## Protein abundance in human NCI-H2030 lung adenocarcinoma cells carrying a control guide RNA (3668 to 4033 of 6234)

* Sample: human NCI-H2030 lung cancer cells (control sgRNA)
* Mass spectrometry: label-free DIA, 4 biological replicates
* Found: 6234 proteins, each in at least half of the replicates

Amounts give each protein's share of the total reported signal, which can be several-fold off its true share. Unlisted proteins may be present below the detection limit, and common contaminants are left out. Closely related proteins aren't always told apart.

Gene	Protein id	Description	Amount (ppm)	Found in
TRMT6	Q9UJA5	tRNA (adenine(58)-N(1))-methyltransferase non-catalytic subunit TRM6	24	4/4
SLC1A4	P43007	Neutral amino acid transporter A	24	4/4
FRG1	Q14331	Protein FRG1	24	4/4
TRIOBP	Q9H2D6	TRIO and F-actin-binding protein	24	4/4
KHNYN	O15037	Protein KHNYN	24	4/4
STK38	Q15208	Serine/threonine-protein kinase 38	24	4/4
LLGL1	Q15334	Lethal(2) giant larvae protein homolog 1	24	4/4
RRP36	Q96EU6	Ribosomal RNA processing protein 36 homolog	24	4/4
STX6	O43752	Syntaxin-6	24	4/4
GPX1	P07203	Glutathione peroxidase 1	24	4/4
PPP2R5A	Q15172	Serine/threonine-protein phosphatase 2A 56 kDa regulatory subunit alpha isoform	24	4/4
BPGM	P07738	Bisphosphoglycerate mutase	24	4/4
RELCH	Q9P260	RAB11-binding protein RELCH	24	4/4
PCF11	O94913	Pre-mRNA cleavage complex 2 protein Pcf11	24	4/4
PML	P29590	Protein PML	24	4/4
DENND5B	Q6ZUT9	DENN domain-containing protein 5B	24	4/4
NOB1	Q9ULX3	RNA-binding protein NOB1	24	4/4
TSC22D4	Q9Y3Q8	TSC22 domain family protein 4	24	4/4
SLC67A1	Q96BI1	Solute carrier family 67 member A1	24	4/4
PDE1A	P54750	Dual specificity calcium/calmodulin-dependent 3',5'-cyclic nucleotide phosphodiesterase 1A	24	4/4
UBR5	O95071	E3 ubiquitin-protein ligase UBR5	24	4/4
VPS51	Q9UID3	Vacuolar protein sorting-associated protein 51 homolog	24	4/4
MINDY3	Q9H8M7	Ubiquitin carboxyl-terminal hydrolase MINDY-3	24	4/4
POLG	P54098	DNA polymerase subunit gamma-1	24	4/4
SIL1	Q9H173	Nucleotide exchange factor SIL1	24	4/4
SRFBP1	Q8NEF9	Serum response factor-binding protein 1	24	4/4
POGLUT2	Q6UW63	Protein O-glucosyltransferase 2	24	4/4
DUS2	Q9NX74	tRNA-dihydrouridine(20) synthase [NAD(P)+]-like	24	4/4
GGA1	Q9UJY5	ADP-ribosylation factor-binding protein GGA1	24	4/4
NT5C3A	Q9H0P0	Cytosolic 5'-nucleotidase 3A	24	4/4
YPEL5	P62699	Protein yippee-like 5	24	4/4
AAMDC	Q9H7C9	Mth938 domain-containing protein	24	4/4
MAFG/MAFK/MAFF	O15525	Transcription factor MafG	24	4/4
RBM34	P42696	RNA-binding protein 34	24	4/4
CPEB4	Q17RY0	Cytoplasmic polyadenylation element-binding protein 4	24	4/4
KDSR	Q06136	3-ketodihydrosphingosine reductase	24	4/4
PKN1	Q16512	Serine/threonine-protein kinase N1	23	4/4
POLA2	Q14181	DNA polymerase alpha subunit B	23	4/4
AKT1S1	Q96B36	Proline-rich AKT1 substrate 1	23	4/4
VPS28	Q9UK41	Vacuolar protein sorting-associated protein 28 homolog	23	4/4
GPRIN1	Q7Z2K8	G protein-regulated inducer of neurite outgrowth 1	23	4/4
KIF23	Q02241	Kinesin-like protein KIF23	23	4/4
GK	P32189	Glycerol kinase	23	4/4
EXOC6	Q8TAG9	Exocyst complex component 6	23	4/4
RNF181	Q9P0P0	E3 ubiquitin-protein ligase RNF181	23	4/4
EFR3A	Q14156	Protein EFR3 homolog A	23	4/4
EMC10	Q5UCC4	ER membrane protein complex subunit 10	23	4/4
PGGT1B	P53609	Geranylgeranyl transferase type-1 subunit beta	23	4/4
MTMR3	Q13615	Phosphatidylinositol-3,5-bisphosphate 3-phosphatase MTMR3	23	4/4
ETFDH	Q16134	Electron transfer flavoprotein-ubiquinone oxidoreductase, mitochondrial	23	4/4
ARFIP1	P53367	Arfaptin-1	23	4/4
NRF1	Q16656	Nuclear respiratory factor 1	23	4/4
VPS26B	Q4G0F5	Vacuolar protein sorting-associated protein 26B	23	4/4
ECD	O95905	Protein ecdysoneless homolog	23	4/4
MED6	O75586	Mediator of RNA polymerase II transcription subunit 6	23	4/4
PSMF1	Q92530	Proteasome inhibitor PI31 subunit	23	4/4
MECP2	P51608	Methyl-CpG-binding protein 2	23	4/4
DLG1	Q12959	Disks large homolog 1	23	4/4
RPS4Y1	P22090	Small ribosomal subunit protein eS4, Y isoform 1	23	4/4
NFIA	Q12857	Nuclear factor 1 A-type	23	4/4
SZRD1	Q7Z422	SUZ RNA-binding domain-containing	23	4/4
DIS3L2	Q8IYB7	DIS3-like exonuclease 2	23	4/4
AP1S3	Q96PC3	AP-1 complex subunit sigma-3	23	4/4
SFXN4	Q6P4A7	Sideroflexin-4	23	4/4
GOPC	Q9HD26	Golgi-associated PDZ and coiled-coil motif-containing protein	23	4/4
MFSD3	Q96ES6	Major facilitator superfamily domain-containing protein 3	23	4/4
MT-CYB	P00156	Cytochrome b	23	4/4
RBM33	Q96EV2	RNA-binding protein 33	23	4/4
ANKRD28	O15084	Serine/threonine-protein phosphatase 6 regulatory ankyrin repeat subunit A	23	4/4
CHMP6	Q96FZ7	Charged multivesicular body protein 6	23	4/4
CCNH	P51946	Cyclin-H	23	4/4
CYP1B1	Q16678	Cytochrome P450 1B1	23	4/4
GRIPAP1	Q4V328	GRIP1-associated protein 1	23	4/4
SPC25	Q9HBM1	Kinetochore protein Spc25	23	4/4
P4HTM	Q9NXG6	Transmembrane prolyl 4-hydroxylase	23	4/4
STX5	Q13190	Syntaxin-5	23	4/4
USP15	Q9Y4E8	Ubiquitin carboxyl-terminal hydrolase 15	23	4/4
STXBP1	P61764	Syntaxin-binding protein 1	23	4/4
MARF1	Q9Y4F3	Meiosis regulator and mRNA stability factor 1	23	4/4
DPF2	Q92785	Zinc finger protein ubi-d4	23	4/4
XIAP	P98170	E3 ubiquitin-protein ligase XIAP	23	4/4
ACSL1	P33121	Long-chain-fatty-acid--CoA ligase 1	23	4/4
CTBS	Q01459	Di-N-acetylchitobiase	23	4/4
ATP6V1D	Q9Y5K8	V-type proton ATPase subunit D	23	4/4
NEDD4L	Q96PU5	E3 ubiquitin-protein ligase NEDD4-like	23	4/4
LGMN	Q99538	Legumain	22	4/4
KNTC1	P50748	Kinetochore-associated protein 1	22	4/4
MTTP	P55157	Microsomal triglyceride transfer protein large subunit	22	4/4
NUBP2	Q9Y5Y2	Cytosolic Fe-S cluster assembly factor NUBP2	22	4/4
CHAMP1	Q96JM3	Chromosome alignment-maintaining phosphoprotein 1	22	4/4
AIRIM	Q9NX04	AFG2-interacting ribosome maturation factor	22	4/4
MDN1	Q9NU22	Midasin	22	4/4
TP53BP2/PPP1R13B	Q13625	Apoptosis-stimulating of p53 protein 2	22	4/4
VPS11	Q9H270	Vacuolar protein sorting-associated protein 11 homolog	22	4/4
TMEM208	Q9BTX3	Transmembrane protein 208	22	4/4
ARHGEF40	Q8TER5	Rho guanine nucleotide exchange factor 40	22	4/4
RBMX2	Q9Y388	RNA-binding motif protein, X-linked 2	22	4/4
UBE2S	Q16763	Ubiquitin-conjugating enzyme E2 S	22	4/4
CCDC43	Q96MW1	Coiled-coil domain-containing protein 43	22	4/4
KLC4	Q9NSK0	Kinesin light chain 4	22	4/4
GSPT2	Q8IYD1	Eukaryotic peptide chain release factor GTP-binding subunit ERF3B	22	4/4
MMUT	P22033	Methylmalonyl-CoA mutase, mitochondrial	22	4/4
GTPBP6	O43824	Putative GTP-binding protein 6	22	4/4
TANC1	Q9C0D5	Protein TANC1	22	4/4
MED20	Q9H944	Mediator of RNA polymerase II transcription subunit 20	22	4/4
SNX15	Q9NRS6	Sorting nexin-15	22	4/4
VCPIP1	Q96JH7	Deubiquitinating protein VCPIP1	22	4/4
IMPA2	O14732	Inositol monophosphatase 2	22	4/4
FOSL2	P15408	Fos-related antigen 2	22	4/4
FAM120C	Q9NX05	Constitutive coactivator of PPAR-gamma-like protein 2	22	4/4
PPP1R2	P41236	Protein phosphatase inhibitor 2	22	4/4
MAN2A1	Q16706	Alpha-mannosidase 2	22	4/4
TACC1	O75410	Transforming acidic coiled-coil-containing protein 1	22	4/4
TRIM4	Q9C037	E3 ubiquitin-protein ligase TRIM4	22	4/4
NCOR1	O75376	Nuclear receptor corepressor 1	22	4/4
STEAP3	Q658P3	Metalloreductase STEAP3	22	4/4
PTPRF	P10586	Receptor-type tyrosine-protein phosphatase F	22	4/4
CIAO2A	Q9H5X1	Cytosolic iron-sulfur assembly component 2A	22	4/4
MAP4K5	Q9Y4K4	Mitogen-activated protein kinase kinase kinase kinase 5	22	4/4
EHBP1L1	Q8N3D4	EH domain-binding protein 1-like protein 1	22	4/4
THSD7A	Q9UPZ6	Thrombospondin type-1 domain-containing protein 7A	22	4/4
DDHD1	Q8NEL9	Phospholipase DDHD1	22	4/4
RNGTT	O60942	mRNA-capping enzyme	22	4/4
PCIF1	Q9H4Z3	mRNA (2'-O-methyladenosine-N(6)-)-methyltransferase	22	4/4
RRAS2	P62070	Ras-related protein R-Ras2	22	4/4
CEMIP2	Q9UHN6	Cell surface hyaluronidase CEMIP2	22	4/4
B4GALT1	P15291	Beta-1,4-galactosyltransferase 1	22	4/4
DMAC2	Q9NW81	Distal membrane-arm assembly complex protein 2	22	4/4
ZC3H7B	Q9UGR2	Zinc finger CCCH domain-containing protein 7B	22	4/4
SP3	Q02447	Transcription factor Sp3	22	4/4
TFAP2A/TFAP2C	P05549	Transcription factor AP-2-alpha	22	4/4
RSPRY1	Q96DX4	RING finger and SPRY domain-containing protein 1	22	4/4
UBXN6	Q9BZV1	UBX domain-containing protein 6	22	4/4
TRIM56	Q9BRZ2	E3 ubiquitin-protein ligase TRIM56	22	4/4
SLC16A7	O60669	Monocarboxylate transporter 2	22	4/4
LZTFL1	Q9NQ48	Leucine zipper transcription factor-like protein 1	22	4/4
PHF23	Q9BUL5	PHD finger protein 23	22	4/4
PTPN9	P43378	Tyrosine-protein phosphatase non-receptor type 9	22	4/4
FASTKD2	Q9NYY8	FAST kinase domain-containing protein 2, mitochondrial	22	4/4
AP1G2	O75843	AP-1 complex subunit gamma-like 2	22	4/4
STX3	Q13277	Syntaxin-3	22	4/4
FUT8	Q9BYC5	Alpha-(1,6)-fucosyltransferase	22	4/4
ARRB2	P32121	Beta-arrestin-2	21	4/4
ABHD12	Q8N2K0	Lysophosphatidylserine lipase ABHD12	21	4/4
SNX4	O95219	Sorting nexin-4	21	4/4
NDC1	Q9BTX1	Nucleoporin NDC1	21	4/4
SRGAP1	Q7Z6B7	SLIT-ROBO Rho GTPase-activating protein 1	21	4/4
MSH3	P20585	DNA mismatch repair protein Msh3	21	4/4
DNAJC5	Q9H3Z4	DnaJ homolog subfamily C member 5	21	4/4
KDM3B	Q7LBC6	Lysine-specific demethylase 3B	21	4/4
SLC27A4	Q6P1M0	Long-chain fatty acid transport protein 4	21	4/4
CSNK1D	P48730	Casein kinase I isoform delta	21	4/4
ITGA2	P17301	Integrin alpha-2	21	4/4
PLD1	Q13393	Phospholipase D1	21	4/4
EEFSEC	P57772	Selenocysteine-specific elongation factor	21	4/4
C17orf75	Q9HAS0	Protein Njmu-R1	21	4/4
PHLDA1	Q8WV24	Pleckstrin homology-like domain family A member 1	21	4/4
CEP135	Q66GS9	Centrosomal protein of 135 kDa	21	4/4
NTHL1	P78549	Endonuclease III-like protein 1	21	4/4
DNAJC30	Q96LL9	DnaJ homolog subfamily C member 30, mitochondrial	21	4/4
POLR3B	Q9NW08	DNA-directed RNA polymerase III subunit RPC2	21	4/4
MLST8	Q9BVC4	Target of rapamycin complex subunit LST8	21	4/4
GTF2E1	P29083	General transcription factor IIE subunit 1	21	4/4
RAB31	Q13636	Ras-related protein Rab-31	21	4/4
HEXIM2	Q96MH2	Protein HEXIM2	21	4/4
ABLIM1	O14639	Actin-binding LIM protein 1	21	4/4
ACAD8	Q9UKU7	Isobutyryl-CoA dehydrogenase, mitochondrial	21	4/4
TXNDC15	Q96J42	Thioredoxin domain-containing protein 15	21	4/4
UBAP2	Q5T6F2	Ubiquitin-associated protein 2	21	4/4
GTF2H2C	Q6P1K8	General transcription factor IIH subunit 2-like protein	21	4/4
GINS2	Q9Y248	DNA replication complex GINS protein PSF2	21	4/4
EPN2/EPN3	O95208	Epsin-2	21	4/4
ITCH	Q96J02	E3 ubiquitin-protein ligase Itchy homolog	21	4/4
DNTTIP1	Q9H147	Deoxynucleotidyltransferase terminal-interacting protein 1	21	4/4
DPH2	Q9BQC3	2-(3-amino-3-carboxypropyl)histidine synthase subunit 2	21	4/4
ASH2L	Q9UBL3	Set1/Ash2 histone methyltransferase complex subunit ASH2	21	4/4
PLCG2	P16885	1-phosphatidylinositol 4,5-bisphosphate phosphodiesterase gamma-2	21	4/4
CEP170B	Q9Y4F5	Centrosomal protein of 170 kDa protein B	21	4/4
RPUSD2	Q8IZ73	Pseudouridylate synthase RPUSD2	21	4/4
VPS53	Q5VIR6	Vacuolar protein sorting-associated protein 53 homolog	21	4/4
REEP4	Q9H6H4	Receptor expression-enhancing protein 4	21	4/4
CBLL1	Q75N03	E3 ubiquitin-protein ligase Hakai	21	4/4
LTV1	Q96GA3	Protein LTV1 homolog	21	4/4
UBE3C	Q15386	Ubiquitin-protein ligase E3C	21	4/4
EPHA5/EPHB4	P54756	Ephrin type-A receptor 5	21	4/4
BAZ2A	Q9UIF9	Bromodomain adjacent to zinc finger domain protein 2A	21	4/4
DMAP1	Q9NPF5	DNA methyltransferase 1-associated protein 1	21	4/4
XRN1	Q8IZH2	5'-3' exoribonuclease 1	21	4/4
TXLNG	Q9NUQ3	Gamma-taxilin	21	4/4
SFSWAP	Q12872	Splicing factor, suppressor of white-apricot homolog	21	4/4
MGST3	O14880	Glutathione S-transferase 3, mitochondrial	21	4/4
SMIM20	Q8N5G0	Small integral membrane protein 20	21	4/4
NR2C1	P13056	Nuclear receptor subfamily 2 group C member 1	21	4/4
ORC3	Q9UBD5	Origin recognition complex subunit 3	21	4/4
MT-ND5	P03915	NADH-ubiquinone oxidoreductase chain 5	21	4/4
MYO5A	Q9Y4I1	Unconventional myosin-Va	21	4/4
GTF2H4	Q92759	General transcription factor IIH subunit 4	21	4/4
STX10	O60499	Syntaxin-10	21	4/4
DPH5	Q9H2P9	Diphthine methyl ester synthase	21	4/4
FAM234A	Q9H0X4	Protein FAM234A	21	4/4
PXN	P49023	Paxillin	21	4/4
ANAPC1	Q9H1A4	Anaphase-promoting complex subunit 1	21	4/4
UACA	Q9BZF9	Uveal autoantigen with coiled-coil domains and ankyrin repeats	21	4/4
MTG1	Q9BT17	Mitochondrial ribosome-associated GTPase 1	21	4/4
PIP4K2B	P78356	Phosphatidylinositol 5-phosphate 4-kinase type-2 beta	21	4/4
CHMP7	Q8WUX9	Charged multivesicular body protein 7	21	4/4
RIOK2	Q9BVS4	Serine/threonine-protein kinase RIO2	21	4/4
AP4E1	Q9UPM8	AP-4 complex subunit epsilon-1	21	4/4
WDR48	Q8TAF3	WD repeat-containing protein 48	21	4/4
SLC7A6	Q92536	Y+L amino acid transporter 2	21	4/4
CETN3	O15182	Centrin-3	21	4/4
MRPL32	Q9BYC8	Large ribosomal subunit protein bL32m	20	4/4
ELOA	Q14241	Elongin-A	20	4/4
RAF1	P04049	RAF proto-oncogene serine/threonine-protein kinase	20	4/4
RTN4IP1	Q8WWV3	NAD(P)H oxidoreductase RTN4IP1, mitochondrial	20	4/4
ERCC3	P19447	General transcription and DNA repair factor IIH helicase/translocase subunit XPB	20	4/4
WASH3P/WASH2P	C4AMC7	Putative WAS protein family homolog 3	20	4/4
ARL15	Q9NXU5	ADP-ribosylation factor-like protein 15	20	4/4
DNAL1	Q4LDG9	Dynein axonemal light chain 1	20	4/4
MORC2	Q9Y6X9	ATPase MORC2	20	4/4
AKAP1	Q92667	A-kinase anchor protein 1, mitochondrial	20	4/4
TMEM63A	O94886	Mechanosensitive cation channel TMEM63A	20	4/4
TVP23B	Q9NYZ1	Golgi apparatus membrane protein TVP23 homolog B	20	4/4
HLA-C	P10321	HLA class I histocompatibility antigen, C alpha chain	20	4/4
WDFY1	Q8IWB7	WD repeat and FYVE domain-containing protein 1	20	4/4
MARK2	Q7KZI7	Serine/threonine-protein kinase MARK2	20	4/4
POLR3D	P05423	DNA-directed RNA polymerase III subunit RPC4	20	4/4
NDE1	Q9NXR1	Nuclear distribution protein nudE homolog 1	20	4/4
PRPSAP1	Q14558	Phosphoribosyl pyrophosphate synthase-associated protein 1	20	4/4
NSMCE2	Q96MF7	E3 SUMO-protein ligase NSE2	20	4/4
STAT2	P52630	Signal transducer and activator of transcription 2	20	4/4
PIP4P2	Q8N4L2	Type 2 phosphatidylinositol 4,5-bisphosphate 4-phosphatase	20	4/4
NHSL3	Q9P206	NHS-like protein 3	20	4/4
SMAD4	Q13485	Mothers against decapentaplegic homolog 4	20	4/4
POMP	Q9Y244	Proteasome maturation protein	20	4/4
C1orf122	Q6ZSJ8	Uncharacterized protein C1orf122	20	4/4
RIC8A	Q9NPQ8	Chaperone Ric-8A	20	4/4
MSRB3	Q8IXL7	Methionine-R-sulfoxide reductase B3	20	4/4
PRPF18	Q99633	Pre-mRNA-splicing factor 18	20	4/4
TIMM17B	O60830	Mitochondrial import inner membrane translocase subunit Tim17-B	20	4/4
TBCEL	Q5QJ74	Tubulin-specific chaperone cofactor E-like protein	20	4/4
SCLY	Q96I15	Selenocysteine lyase	20	4/4
CD276	Q5ZPR3	CD276 antigen	20	4/4
ZFC3H1	O60293	Zinc finger C3H1 domain-containing protein	20	4/4
TRAPPC9	Q96Q05	Trafficking protein particle complex subunit 9	20	4/4
COMMD7	Q86VX2	COMM domain-containing protein 7	20	4/4
PSD3	Q9NYI0	PH and SEC7 domain-containing protein 3	20	4/4
CMTM6	Q9NX76	CKLF-like MARVEL transmembrane domain-containing protein 6	20	4/4
PLEKHG4	Q58EX7	Puratrophin-1	20	4/4
PCNX1	Q96RV3	Pecanex-like protein 1	20	3/4
H6PD	O95479	GDH/6PGL endoplasmic bifunctional protein	20	4/4
URB2	Q14146	Unhealthy ribosome biogenesis protein 2 homolog	20	4/4
CUX1	P39880	Homeobox protein cut-like 1	20	4/4
RAP1GAP2	Q684P5	Rap1 GTPase-activating protein 2	20	4/4
UFSP2	Q9NUQ7	Ufm1-specific protease 2	20	4/4
MRC2	Q9UBG0	C-type mannose receptor 2	20	4/4
DDX51	Q8N8A6	ATP-dependent RNA helicase DDX51	20	4/4
FARS2	O95363	Phenylalanine--tRNA ligase, mitochondrial	20	4/4
USP36	Q9P275	Ubiquitin carboxyl-terminal hydrolase 36	20	4/4
PRKRIP1	Q9H875	PRKR-interacting protein 1	20	4/4
ORC6	Q9Y5N6	Origin recognition complex subunit 6	20	4/4
SCAF1	Q9H7N4	Splicing factor, arginine/serine-rich 19	20	4/4
DHX8	Q14562	ATP-dependent RNA helicase DHX8	20	4/4
TRPM4	Q8TD43	Transient receptor potential cation channel subfamily M member 4	20	4/4
SERINC1	Q9NRX5	Serine incorporator 1	20	4/4
SNX17	Q15036	Sorting nexin-17	20	4/4
PRKAA2	P54646	5'-AMP-activated protein kinase catalytic subunit alpha-2	20	4/4
ANAPC4	Q9UJX5	Anaphase-promoting complex subunit 4	20	4/4
GCFC2	P16383	Intron Large complex component GCFC2	20	4/4
KIF20A	O95235	Kinesin-like protein KIF20A	20	4/4
NSMCE3	Q96MG7	Non-structural maintenance of chromosomes element 3 homolog	20	4/4
SEMA6B	Q9H3T3	Semaphorin-6B	20	4/4
CNOT9	Q92600	CCR4-NOT transcription complex subunit 9	20	4/4
ABCC2	Q92887	ATP-binding cassette sub-family C member 2	20	4/4
SGSM2	O43147	Small G protein signaling modulator 2	20	4/4
ALKBH4	Q9NXW9	Alpha-ketoglutarate-dependent dioxygenase alkB homolog 4	20	4/4
SLC25A17	O43808	Peroxisomal membrane protein PMP34	20	4/4
GTF2E2	P29084	Transcription initiation factor IIE subunit beta	20	4/4
PPIP5K2	O43314	Inositol hexakisphosphate and diphosphoinositol-pentakisphosphate kinase 2	20	4/4
INTS4	Q96HW7	Integrator complex subunit 4	20	4/4
TBPL1	P62380	TATA box-binding protein-like 1	20	4/4
CCDC93	Q567U6	Coiled-coil domain-containing protein 93	20	4/4
PYGO2	Q9BRQ0	Pygopus homolog 2	20	4/4
BAIAP2	Q9UQB8	BAR/IMD domain-containing adapter protein 2	20	4/4
ANO6	Q4KMQ2	Anoctamin-6	20	4/4
TOR4A	Q9NXH8	Torsin-4A	20	4/4
SLC27A1	Q6PCB7	Long-chain fatty acid transport protein 1	20	4/4
MRM1	Q6IN84	rRNA methyltransferase 1, mitochondrial	20	4/4
IQGAP3	Q86VI3	Ras GTPase-activating-like protein IQGAP3	20	4/4
TEX10	Q9NXF1	Testis-expressed protein 10	20	4/4
SLC11A2	P49281	Natural resistance-associated macrophage protein 2	20	4/4
GTF3C5	Q9Y5Q8	General transcription factor 3C polypeptide 5	20	4/4
ZGPAT	Q8N5A5	Zinc finger CCCH-type with G patch domain-containing protein	20	4/4
GINS4	Q9BRT9	DNA replication complex GINS protein SLD5	20	4/4
ARHGAP29	Q52LW3	Rho GTPase-activating protein 29	20	4/4
PDE6D	O43924	Retinal rod rhodopsin-sensitive cGMP 3',5'-cyclic phosphodiesterase subunit delta	20	4/4
PRKD2	Q9BZL6	Serine/threonine-protein kinase D2	20	4/4
RNF14	Q9UBS8	E3 ubiquitin-protein ligase RNF14	20	4/4
PUS3	Q9BZE2	tRNA pseudouridine(38/39) synthase	20	4/4
DOCK10	Q96BY6	Dedicator of cytokinesis protein 10	20	4/4
POP4	O95707	Ribonuclease P protein subunit p29	20	4/4
MOSPD2	Q8NHP6	Motile sperm domain-containing protein 2	20	4/4
LENG9	Q96B70	Leukocyte receptor cluster member 9	19	4/4
MAGEA1	P43355	Melanoma-associated antigen 1	19	4/4
MIA3	Q5JRA6	Transport and Golgi organization protein 1 homolog	19	4/4
MYO19	Q96H55	Unconventional myosin-XIX	19	4/4
LRRC20	Q8TCA0	Leucine-rich repeat-containing protein 20	19	4/4
RPL22L1	Q6P5R6	Ribosomal protein eL22-like	19	4/4
WNK1	Q9H4A3	Serine/threonine-protein kinase WNK1	19	4/4
FBXL8	Q96CD0	F-box/LRR-repeat protein 8	19	4/4
RPS6KB1	P23443	Ribosomal protein S6 kinase beta-1	19	4/4
BLOC1S3	Q6QNY0	Biogenesis of lysosome-related organelles complex 1 subunit 3	19	4/4
MRPS17	Q9Y2R5	Small ribosomal subunit protein uS17m	19	4/4
EIF1AD	Q8N9N8	Probable RNA-binding protein EIF1AD	19	4/4
RBMS1	P29558	RNA-binding motif, single-stranded-interacting protein 1	19	4/4
ATAT1	Q5SQI0	Alpha-tubulin N-acetyltransferase 1	19	4/4
TSC22D1	Q15714	TSC22 domain family protein 1	19	4/4
SPIN1	Q9Y657	Spindlin-1	19	4/4
FKBP7	Q9Y680	Peptidyl-prolyl cis-trans isomerase FKBP7	19	4/4
SDR39U1	Q9NRG7	Epimerase family protein SDR39U1	19	4/4
SLC39A11	Q8N1S5	Zinc transporter ZIP11	19	4/4
MED15	Q96RN5	Mediator of RNA polymerase II transcription subunit 15	19	4/4
TJAP1	Q5JTD0	Tight junction-associated protein 1	19	4/4
MSRA	Q9UJ68	Mitochondrial peptide methionine sulfoxide reductase	19	4/4
RNF5	Q99942	E3 ubiquitin-protein ligase RNF5	19	4/4
RAB24	Q969Q5	Ras-related protein Rab-24	19	4/4
MAP1LC3B2/MAP1LC3B	A6NCE7	Microtubule-associated protein 1 light chain 3 beta 2	19	4/4
ATG5	Q9H1Y0	Autophagy protein 5	19	4/4
TAF4	O00268	Transcription initiation factor TFIID subunit 4	19	4/4
MRPL14	Q6P1L8	Large ribosomal subunit protein uL14m	19	4/4
DDB2	Q92466	DNA damage-binding protein 2	19	4/4
CDC27	P30260	Cell division cycle protein 27 homolog	19	4/4
TARBP2	Q15633	RISC-loading complex subunit TARBP2	19	4/4
PPP1R9B	Q96SB3	Neurabin-2	19	4/4
ZNF318	Q5VUA4	Zinc finger protein 318	19	4/4
EHD3	Q9NZN3	EH domain-containing protein 3	19	4/4
TRIM47	Q96LD4	E3 ubiquitin-protein ligase TRIM47	19	4/4
CTDNEP1	O95476	CTD nuclear envelope phosphatase 1	19	4/4
THSD4	Q6ZMP0	Thrombospondin type-1 domain-containing protein 4	19	4/4
PTPN14	Q15678	Tyrosine-protein phosphatase non-receptor type 14	19	4/4
BET1L	Q9NYM9	BET1-like protein	19	4/4
DHX37	Q8IY37	Probable ATP-dependent RNA helicase DHX37	19	4/4
SEC14L2	O76054	SEC14-like protein 2	19	4/4
EPS8	Q12929	Epidermal growth factor receptor kinase substrate 8	19	4/4
RAB3B/RAB3C	P20337	Ras-related protein Rab-3B	19	4/4
SMARCAD1	Q9H4L7	SWI/SNF-related matrix-associated actin-dependent regulator of chromatin subfamily A containing DEAD/H box 1	19	4/4
FAM8A1	Q9UBU6	Protein FAM8A1	19	4/4
BORCS6	Q96GS4	BLOC-1-related complex subunit 6	19	4/4
GTF3C4	Q9UKN8	General transcription factor 3C polypeptide 4	19	4/4
TLK1	Q9UKI8	Serine/threonine-protein kinase tousled-like 1	19	4/4
CDAN1	Q8IWY9	Codanin-1	19	4/4
NF1	P21359	Neurofibromin	19	4/4
PPP2R2D	Q66LE6	Serine/threonine-protein phosphatase 2A 55 kDa regulatory subunit B delta isoform	19	4/4
POP5	Q969H6	Ribonuclease P/MRP protein subunit POP5	19	4/4
ARFGEF1	Q9Y6D6	Brefeldin A-inhibited guanine nucleotide-exchange protein 1	19	4/4
SMC5	Q8IY18	Structural maintenance of chromosomes protein 5	19	4/4
HS2ST1	Q7LGA3	Heparan sulfate 2-O-sulfotransferase 1	19	4/4
TRIM26	Q12899	Tripartite motif-containing protein 26	19	4/4
APOOL	Q6UXV4	MICOS complex subunit MIC27	19	4/4
CTDSPL2	Q05D32	CTD small phosphatase-like protein 2	19	4/4
PARP12	Q9H0J9	Protein mono-ADP-ribosyltransferase PARP12	19	4/4
FOXRED1	Q96CU9	FAD-dependent oxidoreductase domain-containing protein 1	19	4/4
FHIP2A	Q5W0V3	FHF complex subunit HOOK interacting protein 2A	19	4/4
GNB4	Q9HAV0	Guanine nucleotide-binding protein subunit beta-4	19	4/4
GATB	O75879	Glutamyl-tRNA(Gln) amidotransferase subunit B, mitochondrial	19	4/4
DNAJC12	Q9UKB3	DnaJ homolog subfamily C member 12	19	4/4